**Sus scrofa MICAL2 – F-actin monooxygenase**

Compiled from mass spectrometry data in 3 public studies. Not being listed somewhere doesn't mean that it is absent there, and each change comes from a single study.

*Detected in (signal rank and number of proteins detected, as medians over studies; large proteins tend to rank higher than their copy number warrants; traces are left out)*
- lung — #3900 of 6100 (1 study)
- pancreatic ductal organoids — #5100 of 8300 (1 study)
- pancreas — #4800 of 6900 (1 study)